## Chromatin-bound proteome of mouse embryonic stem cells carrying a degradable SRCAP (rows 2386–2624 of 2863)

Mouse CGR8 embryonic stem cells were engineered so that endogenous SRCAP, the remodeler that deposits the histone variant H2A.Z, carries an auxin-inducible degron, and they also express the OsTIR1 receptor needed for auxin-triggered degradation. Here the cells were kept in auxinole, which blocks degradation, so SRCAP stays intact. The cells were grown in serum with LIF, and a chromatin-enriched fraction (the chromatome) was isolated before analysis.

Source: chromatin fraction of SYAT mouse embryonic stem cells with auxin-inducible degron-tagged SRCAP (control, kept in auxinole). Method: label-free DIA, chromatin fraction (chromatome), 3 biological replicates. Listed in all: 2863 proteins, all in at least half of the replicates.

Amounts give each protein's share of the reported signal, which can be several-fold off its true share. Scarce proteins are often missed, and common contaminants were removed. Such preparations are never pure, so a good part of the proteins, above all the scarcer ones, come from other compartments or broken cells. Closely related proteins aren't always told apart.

| Gene | Protein name | Share (ppm) | Seen in | Annotated in |
| --- | --- | --- | --- | --- |
| Rock2 | Rho-associated protein kinase 2 | 4 | 3/3 | cytoplasm and cell membrane |
| Ndufa8 | NADH dehydrogenase [ubiquinone] 1 alpha subcomplex subunit 8 | 4 | 3/3 | mitochondrion |
| Eif3j1/Eif3j2 | Eukaryotic translation initiation factor 3 subunit J-A | 3.9 | 3/3 | cytoplasm |
| Gatad1 | GATA zinc finger domain-containing protein 1 | 3.9 | 3/3 | nucleus |
| Celf2 | CUGBP Elav-like family member 2 | 3.9 | 3/3 | nucleus and cytoplasm |
| Msh3 | DNA mismatch repair protein Msh3 | 3.9 | 3/3 |  |
| Mlf2 | Myeloid leukemia factor 2 | 3.9 | 2/3 | cytoplasm and nucleus |
| Vps4b | Vacuolar protein sorting-associated protein 4B | 3.9 | 2/3 | late endosome membrane |
| Rad51 | DNA repair protein RAD51 homolog 1 | 3.9 | 3/3 | nucleus and cytoplasm |
| Mrpl4 | Large ribosomal subunit protein uL4m | 3.9 | 3/3 | mitochondrion |
| Trmt2a | tRNA (uracil-5-)-methyltransferase homolog A | 3.9 | 3/3 | cytoplasm and cytosol |
| Tubgcp2 | Gamma-tubulin complex component 2 | 3.9 | 3/3 | cytoplasm and cytoskeleton |
| Plcg2 | 1-phosphatidylinositol 4,5-bisphosphate phosphodiesterase gamma-2 | 3.9 | 3/3 | membrane raft |
| Kdm1b | Lysine-specific histone demethylase 1B | 3.9 | 3/3 | nucleus and chromosome |
| Proser3 | Proline and serine-rich protein 3 | 3.9 | 3/3 | cytoplasm and cytoskeleton |
| Patj | InaD-like protein | 3.9 | 3/3 | cell junction and tight junction |
| Sirt1 | NAD-dependent protein deacetylase sirtuin-1 | 3.8 | 2/3 | nucleus and pml body |
| Strn4 | Striatin-4 | 3.8 | 3/3 | cytoplasm and membrane |
| Dnajc13 | DnaJ heat shock protein family (Hsp40) member C13 | 3.8 | 3/3 |  |
| Tubb2b | Tubulin beta-2B chain | 3.8 | 3/3 | cytoplasm and cytoskeleton |
| Exosc2 | Exosome complex component RRP4 | 3.8 | 3/3 | cytoplasm and nucleus |
| Atp5f1c | ATP synthase F(1) complex subunit gamma, mitochondrial | 3.8 | 3/3 | mitochondrion |
| Rbm47 | RNA-binding protein 47 | 3.8 | 3/3 | nucleus and cytoplasm |
| Washc4 | WASH complex subunit 4 | 3.8 | 2/3 | early endosome |
| Exoc3 | Exocyst complex component 3 | 3.8 | 2/3 | cytoplasm and perinuclear region |
| Exosc3 | Exosome complex component RRP40 | 3.8 | 2/3 | cytoplasm and nucleus |
| Rfx2 | DNA-binding protein RFX2 | 3.7 | 2/3 | nucleus and cytoplasm |
| Etv3 | ETS translocation variant 3 | 3.7 | 3/3 | nucleus |
| Eapp | E2F-associated phosphoprotein | 3.7 | 3/3 | cytoplasm and nucleus |
| Nfxl1 | Nuclear transcription factor, X-box-binding-like 1 | 3.7 | 3/3 |  |
| Znf22 | Zinc finger protein 22 | 3.7 | 3/3 | nucleus |
| Mars1 | Methionine--tRNA ligase, cytoplasmic | 3.7 | 2/3 | cytoplasm and cytosol |
| Nhsl3 | NHS-like protein 3 | 3.7 | 3/3 |  |
| Prpf18 | Pre-mRNA-splicing factor 18 | 3.7 | 3/3 | nucleus |
| Ywhah | 14-3-3 protein eta | 3.7 | 3/3 | cytoplasm |
| Zwint | Outer kinetochore KNL1 complex subunit ZWINT | 3.7 | 3/3 | nucleus and chromosome |
| Magi3 | Membrane-associated guanylate kinase, WW and PDZ domain-containing protein 3 | 3.6 | 3/3 | cell membrane and cell junction |
| Med22 | Mediator of RNA polymerase II transcription subunit 22 | 3.6 | 3/3 | nucleus |
| Lad1 | Ladinin-1 | 3.6 | 3/3 | secreted and extracellular space |
| Tbrg4 | FAST kinase domain-containing protein 4 | 3.6 | 3/3 | mitochondrion |
| Anapc7 | Anaphase-promoting complex subunit 7 | 3.6 | 3/3 | cytoplasm and cytoskeleton |
| Mrrf | Ribosome-recycling factor, mitochondrial | 3.6 | 3/3 | mitochondrion |
| Ptcd1 | Pentatricopeptide repeat-containing protein 1, mitochondrial | 3.6 | 3/3 | mitochondrion |
| Tbc1d2 | TBC1 domain family member 2A | 3.6 | 3/3 | cytoplasm and cytoplasmic vesicle |
| Lsm2 | U6 snRNA-associated Sm-like protein LSm2 | 3.5 | 2/3 | nucleus |
| Far1 | Fatty acyl-CoA reductase 1 | 3.5 | 2/3 | peroxisome |
| Foxn3 | Forkhead box protein N3 | 3.5 | 3/3 | nucleus |
| Akr1b1 | Aldo-keto reductase family 1 member B1 | 3.5 | 2/3 | cytoplasm |
| Trio | Triple functional domain protein | 3.5 | 3/3 | cytoplasm and cell projection |
| Ogdhl | Oxoglutarate dehydrogenase (succinyl-transferring) | 3.5 | 3/3 |  |
| Ppp1r21 | Protein phosphatase 1 regulatory subunit 21 | 3.5 | 3/3 | early endosome |
| Aco2 | Aconitate hydratase, mitochondrial | 3.5 | 3/3 | mitochondrion |
| Letm1 | Mitochondrial proton/calcium exchanger protein | 3.5 | 2/3 | mitochondrion |
| Ppp4r2 | Serine/threonine-protein phosphatase 4 regulatory subunit 2 | 3.5 | 3/3 | cytoplasm and cytoskeleton |
| Bccip | BRCA2 and CDKN1A-interacting protein | 3.5 | 3/3 | nucleus and cytoplasm |
| Prdx5 | Peroxiredoxin-5, mitochondrial | 3.5 | 3/3 | mitochondrion and cytoplasm |
| Abl2 | Tyrosine-protein kinase ABL2 | 3.5 | 3/3 | cytoplasm and cytoskeleton |
| Pdlim5 | PDZ and LIM domain protein 5 | 3.5 | 3/3 | postsynaptic density and presynapse |
| Zfp407 | Zinc finger protein 407 | 3.4 | 3/3 |  |
| Degs1 | Sphingolipid delta(4)-desaturase DES1 | 3.4 | 3/3 | mitochondrion and endoplasmic reticulum |
| Gins4 | DNA replication complex GINS protein SLD5 | 3.4 | 3/3 | nucleus and chromosome |
| Q91Z58 | Uncharacterized protein C6orf132 homolog | 3.4 | 3/3 |  |
| Ppp2r5c | Serine/threonine-protein phosphatase 2A 56 kDa regulatory subunit gamma isoform | 3.4 | 3/3 | nucleus and chromosome |
| Adarb1 | Double-stranded RNA-specific editase 1 | 3.4 | 3/3 | nucleus and nucleolus |
| Btbd18 | BTB/POZ domain-containing protein 18 | 3.4 | 3/3 | nucleus |
| Cep170b | Centrosomal protein of 170 kDa protein B | 3.4 | 3/3 | cytoplasm and cytoskeleton |
| Rnpc3 | RNA-binding region-containing protein 3 | 3.4 | 3/3 | nucleus |
| Arb2a | Cotranscriptional regulator ARB2A | 3.4 | 3/3 | nucleus and cytoplasm |
| Surf2 | Surfeit locus protein 2 | 3.4 | 3/3 |  |
| Phf20l1 | PHD finger protein 20-like protein 1 | 3.4 | 3/3 | nucleus |
| Tomm70 | Mitochondrial import receptor subunit TOM70 | 3.4 | 2/3 | mitochondrion |
| Pdia4 | Protein disulfide-isomerase A4 | 3.3 | 2/3 | endoplasmic reticulum and melanosome |
| Zcrb1 | Zinc finger CCHC-type and RNA-binding motif-containing protein 1 | 3.3 | 3/3 | nucleus and nucleoplasm |
| Smg1 | Serine/threonine-protein kinase SMG1 | 3.3 | 3/3 | nucleus and cytoplasm |
| Pimreg | Protein PIMREG | 3.3 | 3/3 | nucleus and nucleolus |
| Eml4 | Echinoderm microtubule-associated protein-like 4 | 3.3 | 2/3 | cytoplasm and cytoskeleton |
| Mrpl38 | Large ribosomal subunit protein mL38 | 3.3 | 3/3 | mitochondrion |
| Usp37 | Ubiquitin carboxyl-terminal hydrolase 37 | 3.3 | 3/3 | nucleus and chromosome |
| Pkp3 | Plakophilin-3 | 3.3 | 3/3 | nucleus and cell junction |
| Cenpa | Histone H3-like centromeric protein A | 3.3 | 3/3 | nucleus and chromosome |
| Ppp1r9a | Protein phosphatase 1, regulatory subunit 9A | 3.3 | 3/3 |  |
| Usp34 | Ubiquitin carboxyl-terminal hydrolase 34 | 3.2 | 3/3 |  |
| Nenf | Neudesin | 3.2 | 2/3 | secreted and extracellular space |
| Six4 | Homeobox protein SIX4 | 3.2 | 3/3 | nucleus and cytoplasm |
| Nefh | Neurofilament heavy polypeptide | 3.2 | 3/3 | cytoplasm and cytoskeleton |
| Brwd3 | Bromodomain and WD repeat-containing protein 3 | 3.2 | 3/3 |  |
| Zc3h7b | Zinc finger CCCH type-containing 7B | 3.2 | 3/3 |  |
| Pgrmc1 | Membrane-associated progesterone receptor component 1 | 3.2 | 2/3 | microsome membrane and endoplasmic reticulum |
| Raph1 | Ras association (RalGDS/AF-6) and pleckstrin homology domains 1 | 3.2 | 3/3 |  |
| Zfp819 | Zinc finger protein 819 | 3.2 | 3/3 |  |
| Uqcrc2 | Cytochrome b-c1 complex subunit 2, mitochondrial | 3.2 | 2/3 | mitochondrion |
| Zfp788 | Zinc finger protein 788 | 3.2 | 3/3 |  |
| Dnttip1 | Deoxynucleotidyltransferase terminal-interacting protein 1 | 3.2 | 3/3 | nucleus |
| Smg8 | Nonsense-mediated mRNA decay factor SMG8 | 3.2 | 3/3 |  |
| Golga4 | Golgin subfamily A member 4 | 3.2 | 3/3 | cytoplasm and Golgi |
| Fnbp1l | Formin-binding protein 1-like | 3.2 | 3/3 | cytoplasm and cytoskeleton |
| Trmt10c | tRNA methyltransferase 10 homolog C | 3.2 | 2/3 | mitochondrion |
| Armcx2 | Armadillo repeat-containing X-linked protein 2 | 3.2 | 3/3 | mitochondrion |
| Klf10 | Krueppel-like factor 10 | 3.1 | 3/3 | nucleus |
| Zfp110 | Zinc finger protein 110 | 3.1 | 3/3 |  |
| Mat2a | S-adenosylmethionine synthase isoform type-2 | 3.1 | 3/3 |  |
| Uri1 | Unconventional prefoldin RPB5 interactor | 3.1 | 2/3 | nucleus and cytoplasm |
| Pkn2 | Serine/threonine-protein kinase N2 | 3.1 | 3/3 | cytoplasm and nucleus |
| Stx8 | Syntaxin-8 | 3.1 | 3/3 | membrane |
| Cep57l1 | Centrosomal protein CEP57L1 | 3.1 | 3/3 | cytoplasm and cytoskeleton |
| Med13 | Mediator of RNA polymerase II transcription subunit 13 | 3.1 | 3/3 | nucleus |
| Fbrs | Probable fibrosin-1 | 3.1 | 3/3 |  |
| Specc1 | Cytospin-B | 3.1 | 3/3 | nucleus and membrane |
| Taok1 | Serine/threonine-protein kinase TAO1 | 3.1 | 3/3 | cytoplasm |
| Tax1bp1 | Tax1-binding protein 1 homolog | 3.1 | 3/3 | cytoplasm and mitochondrion |
| Polr1f | DNA-directed RNA polymerase I subunit RPA43 | 3.1 | 3/3 | nucleus and nucleolus |
| Eif4e | Eukaryotic translation initiation factor 4E | 3 | 2/3 | cytoplasm and p-body |
| Slc3a2 | Amino acid transporter heavy chain SLC3A2 | 3 | 2/3 | apical cell membrane and cell membrane |
| Tjp3 | Tight junction protein ZO-3 | 3 | 3/3 | cell membrane and cell junction |
| Cc2d1b | Coiled-coil and C2 domain-containing protein 1B | 3 | 2/3 | nucleus |
| Ifrd1 | Interferon-related developmental regulator 1 | 3 | 2/3 |  |
| Tlk1 | Serine/threonine-protein kinase tousled-like 1 | 3 | 3/3 | nucleus |
| Septin1 | Septin-1 | 3 | 3/3 | cytoplasm and cytoskeleton |
| Zw10 | Centromere/kinetochore protein zw10 homolog | 3 | 2/3 | cytoplasm and endoplasmic reticulum |
| Fignl1 | Fidgetin-like protein 1 | 3 | 3/3 | nucleus and cytoplasm |
| Erlin2 | Erlin-2 | 2.9 | 2/3 | endoplasmic reticulum |
| Dlat | Dihydrolipoyllysine-residue acetyltransferase component of pyruvate dehydrogenase complex, mitochondrial | 2.9 | 2/3 | mitochondrion |
| Taf4b | Transcription initiation factor TFIID subunit 4B | 2.9 | 3/3 | nucleus and cytoplasm |
| Bdh1 | D-beta-hydroxybutyrate dehydrogenase, mitochondrial | 2.9 | 3/3 | mitochondrion |
| Zbtb2 | Zinc finger and BTB domain-containing 2 | 2.9 | 3/3 |  |
| Txn | Thioredoxin | 2.9 | 3/3 | nucleus and cytoplasm |
| Helz | Probable helicase with zinc finger domain | 2.9 | 3/3 | nucleus |
| Tex14 | Inactive serine/threonine-protein kinase TEX14 | 2.9 | 3/3 | cytoplasm and midbody |
| Mrpl14 | Large ribosomal subunit protein uL14m | 2.9 | 3/3 | mitochondrion |
| Ankzf1 | tRNA endonuclease ANKZF1 | 2.9 | 3/3 | cytoplasm |
| Arid3a | AT-rich interactive domain-containing protein 3A | 2.9 | 3/3 | nucleus and cytoplasm |
| Phf2 | Lysine-specific demethylase PHF2 | 2.9 | 3/3 | nucleus and nucleolus |
| Ube3c | Ubiquitin-protein ligase E3C | 2.9 | 2/3 |  |
| Rala | Ras-related protein Ral-A | 2.9 | 3/3 | cell membrane and cleavage furrow |
| Umps | Uridine 5'-monophosphate synthase | 2.9 | 3/3 |  |
| Dr1 | Protein Dr1 | 2.9 | 2/3 | nucleus |
| Meioc | Meiosis-specific coiled-coil domain-containing protein MEIOC | 2.8 | 2/3 | cytoplasm and nucleus |
| Des | Desmin | 2.8 | 3/3 | cytoplasm and myofibril |
| Tcf7 | Transcription factor 7 | 2.8 | 3/3 | nucleus |
| Asf1a | Histone chaperone ASF1A | 2.8 | 3/3 | nucleus and chromosome |
| Cand1 | Cullin-associated NEDD8-dissociated protein 1 | 2.8 | 2/3 | cytoplasm and nucleus |
| Map4k5 | Mitogen-activated protein kinase kinase kinase kinase 5 | 2.8 | 3/3 | cytoplasm |
| Asxl1 | Polycomb group protein ASXL1 | 2.8 | 3/3 | nucleus |
| Pou2f1 | POU domain, class 2, transcription factor 1 | 2.8 | 3/3 | nucleus |
| Vasp | Vasodilator-stimulated phosphoprotein | 2.8 | 2/3 | cytoplasm and cytoskeleton |
| Rab11fip1 | Rab11 family-interacting protein 1 | 2.8 | 3/3 | recycling endosome and cytoplasmic vesicle |
| Nup37 | Nucleoporin Nup37 | 2.8 | 2/3 | chromosome and centromere |
| Mrpl11 | Large ribosomal subunit protein uL11m | 2.8 | 3/3 | mitochondrion |
| Copg2 | Coatomer subunit gamma-2 | 2.8 | 3/3 | cytoplasm and cytosol |
| Ddx3y | ATP-dependent RNA helicase DDX3Y | 2.8 | 3/3 | cytoplasm and nucleus |
| Dapk3 | Death-associated protein kinase 3 | 2.7 | 3/3 | nucleus and pml body |
| Dohh | Deoxyhypusine hydroxylase | 2.7 | 3/3 |  |
| Etv6 | Transcription factor ETV6 | 2.7 | 3/3 | nucleus |
| Unc45a | Protein unc-45 homolog A | 2.7 | 3/3 | cytoplasm and perinuclear region |
| Glrx3 | Glutaredoxin-3 | 2.7 | 3/3 | cytoplasm and cytosol |
| Usp1 | Ubiquitin carboxyl-terminal hydrolase 1 | 2.7 | 3/3 | nucleus |
| Rrn3 | RNA polymerase I-specific transcription initiation factor RRN3 | 2.7 | 3/3 | nucleus and nucleolus |
| Dennd2c | DENN domain-containing protein 2C | 2.7 | 3/3 |  |
| Cluh | Clustered mitochondria protein homolog | 2.7 | 2/3 | cytoplasm and cytoplasmic granule |
| Psme3 | Proteasome activator complex subunit 3 | 2.7 | 3/3 | nucleus and cytoplasm |
| Myo9b | Unconventional myosin-IXb | 2.7 | 3/3 | cytoplasm and cell cortex |
| Pdk1 | [Pyruvate dehydrogenase (acetyl-transferring)] kinase isozyme 1, mitochondrial | 2.7 | 2/3 | mitochondrion |
| Cul5 | Cullin-5 | 2.7 | 3/3 | nucleus |
| Coro1c | Coronin-1C | 2.7 | 3/3 | cell membrane and cell projection |
| Wdr48 | WD repeat-containing protein 48 | 2.7 | 2/3 | nucleus and cytoplasm |
| Nsl1 | Kinetochore-associated protein NSL1 homolog | 2.7 | 3/3 | nucleus and chromosome |
| Med16 | Mediator of RNA polymerase II transcription subunit 16 | 2.6 | 2/3 | nucleus |
| Mnat1 | CDK-activating kinase assembly factor MAT1 | 2.6 | 2/3 | nucleus |
| Gm43951 | Predicted gene, 43951 | 2.6 | 3/3 |  |
| Lsm3 | U6 snRNA-associated Sm-like protein LSm3 | 2.6 | 2/3 | nucleus |
| Erc1 | ELKS/Rab6-interacting/CAST family member 1 | 2.6 | 3/3 | cytoplasm and cytoskeleton |
| Ubr5 | E3 ubiquitin-protein ligase UBR5 | 2.6 | 3/3 | nucleus and cytoplasm |
| Vps13c | Intermembrane lipid transfer protein VPS13C | 2.6 | 2/3 | mitochondrion and lipid droplet |
| Sec24b | Sec24-related gene family, member B (S. cerevisiae) | 2.6 | 3/3 |  |
| Cisd1 | CDGSH iron-sulfur domain-containing protein 1 | 2.6 | 3/3 | mitochondrion |
| Etaa1 | Ewing's tumor-associated antigen 1 homolog | 2.6 | 3/3 | nucleus |
| Ints11 | Integrator complex subunit 11 | 2.6 | 2/3 | nucleus and cytoplasm |
| Fam98a | Protein FAM98A | 2.6 | 2/3 |  |
| Nckap1 | Nck-associated protein 1 | 2.6 | 2/3 | cell membrane and cell projection |
| Rad54b | DNA repair and recombination protein RAD54B | 2.5 | 3/3 | nucleus |
| Mrpl12 | Large ribosomal subunit protein bL12m | 2.5 | 3/3 | mitochondrion |
| Hmbox1 | Homeobox-containing protein 1 | 2.5 | 3/3 | nucleus and cytoplasm |
| Skic8 | Superkiller complex protein 8 | 2.5 | 3/3 | nucleus and cytoplasm |
| Shcbp1 | SHC SH2 domain-binding protein 1 | 2.5 | 2/3 | midbody and cytoplasm |
| Sars1 | Serine--tRNA ligase, cytoplasmic | 2.5 | 2/3 | cytoplasm and nucleus |
| Gemin4 | Gem (Nuclear organelle) associated protein 4 | 2.5 | 2/3 |  |
| Nufip1 | FMR1-interacting protein NUFIP1 | 2.5 | 3/3 | nucleus |
| Zfp60 | Zinc finger protein 60 | 2.5 | 3/3 | nucleus |
| Fth1 | Ferritin heavy chain | 2.5 | 2/3 | cytoplasm and cytoplasmic vesicle |
| Mtss1 | Protein MTSS 1 | 2.5 | 2/3 | cytoplasm and cytoskeleton |
| Cep78 | Centrosomal protein of 78 kDa | 2.5 | 3/3 | cytoplasm and cytoskeleton |
| Trim6 | Tripartite motif-containing protein 6 | 2.4 | 2/3 | cytoplasm |
| Mtif2 | Translation initiation factor IF-2, mitochondrial | 2.4 | 2/3 | mitochondrion |
| Orc6 | Origin recognition complex subunit 6 | 2.4 | 3/3 | nucleus |
| Ppih | Peptidyl-prolyl cis-trans isomerase H | 2.4 | 2/3 | nucleus and cytoplasm |
| Got2 | Aspartate aminotransferase, mitochondrial | 2.4 | 2/3 | mitochondrion and cell membrane |
| Poc5 | Centrosomal protein POC5 | 2.4 | 3/3 | cytoplasm and cytoskeleton |
| Pip4k2b | Phosphatidylinositol 5-phosphate 4-kinase type-2 beta | 2.4 | 3/3 | endoplasmic reticulum and cell membrane |
| Fech | Ferrochelatase, mitochondrial | 2.4 | 3/3 | mitochondrion |
| Ecd | Protein ecdysoneless homolog | 2.4 | 3/3 | cytoplasm and nucleus |
| Rptor | Regulatory-associated protein of mTOR | 2.4 | 3/3 | cytoplasm and lysosome |
| Acot9 | Acyl-coenzyme A thioesterase 9, mitochondrial | 2.4 | 3/3 | mitochondrion |
| Naa30 | N-alpha-acetyltransferase 30 | 2.4 | 2/3 | cytoplasm and nucleus |
| Junb | Transcription factor JunB | 2.4 | 3/3 | nucleus |
| Pdk3 | [Pyruvate dehydrogenase (acetyl-transferring)] kinase isozyme 3, mitochondrial | 2.3 | 2/3 | mitochondrion |
| Washc2 | WASH complex subunit 2 | 2.3 | 3/3 | early endosome membrane and cell membrane |
| Slc38a4 | Sodium-coupled neutral amino acid transporter 4 | 2.3 | 2/3 | cell membrane and cell projection |
| Apobec3 | DNA dC->dU-editing enzyme APOBEC-3 | 2.3 | 2/3 | cytoplasm |
| Wdr62 | WD repeat-containing protein 62 | 2.3 | 2/3 | nucleus and cytoplasm |
| Hdac2 | Histone deacetylase 2 | 2.3 | 2/3 | nucleus and cytoplasm |
| Carnmt1 | Carnosine N-methyltransferase | 2.3 | 3/3 | cytoplasm and cytosol |
| Csnk2b | Casein kinase II subunit beta | 2.3 | 3/3 | nucleus |
| Washc1 | WASH complex subunit 1 | 2.3 | 3/3 | early endosome membrane and recycling endosome membrane |
| Psmc3ip | Homologous-pairing protein 2 homolog | 2.3 | 2/3 | nucleus |
| Nsmce3 | Non-structural maintenance of chromosomes element 3 homolog | 2.3 | 3/3 | cytoplasm and nucleus |
| Trim30b | Tripartite motif-containing 30B | 2.2 | 3/3 |  |
| Triobp | TRIO and F-actin-binding protein | 2.2 | 2/3 | nucleus and cytoplasm |
| Smtn | Smoothelin | 2.2 | 3/3 | cytoplasm and cytoskeleton |
| Zfhx2 | Zinc finger homeobox protein 2 | 2.2 | 3/3 | nucleus |
| Cdk8 | Cyclin-dependent kinase 8 | 2.2 | 2/3 | nucleus |
| Mthfd2 | Bifunctional methylenetetrahydrofolate dehydrogenase/cyclohydrolase, mitochondrial | 2.2 | 3/3 | mitochondrion |
| Eif2s3y | Eukaryotic translation initiation factor 2 subunit 3, Y-linked | 2.2 | 2/3 |  |
| Tfpt | TCF3 fusion partner homolog | 2.2 | 3/3 | nucleus |
| Colgalt1 | Procollagen galactosyltransferase 1 | 2.2 | 3/3 | endoplasmic reticulum |
| Atf7 | Cyclic AMP-dependent transcription factor ATF-7 | 2.2 | 3/3 |  |
| Klc1 | Kinesin light chain 1 | 2.2 | 2/3 | cell projection and growth cone |
| Aspscr1 | Tether containing UBX domain for GLUT4 | 2.2 | 3/3 | endomembrane system and endoplasmic reticulum |
| Gm10130 | Predicted gene 10130 | 2.2 | 2/3 |  |
| Tsc1 | Hamartin | 2.2 | 2/3 | lysosome and cytoplasm |
| Vdac2 | Non-selective voltage-gated ion channel VDAC2 | 2.2 | 2/3 | mitochondrion and membrane |
| Cdc26 | Anaphase-promoting complex subunit CDC26 | 2.2 | 2/3 | nucleus |
| Ell2 | RNA polymerase II elongation factor ELL2 | 2.2 | 3/3 | nucleus |
| Zscan25 | Zinc finger and SCAN domain-containing 25 | 2.1 | 3/3 |  |
| Sdhb | Succinate dehydrogenase [ubiquinone] iron-sulfur subunit, mitochondrial | 2.1 | 3/3 | mitochondrion |
| Tefm | Transcription elongation factor, mitochondrial | 2.1 | 3/3 | mitochondrion |
| Ercc6 | DNA excision repair protein ERCC-6 | 2.1 | 3/3 | nucleus and chromosome |
| Rps6ka6 | Ribosomal protein S6 kinase alpha-6 | 2.1 | 3/3 | cytoplasm and cytosol |
| Mrpl21 | Large ribosomal subunit protein bL21m | 2.1 | 2/3 | mitochondrion |
| Dab2ip | Disabled homolog 2-interacting protein | 2.1 | 3/3 | cytoplasm and cell membrane |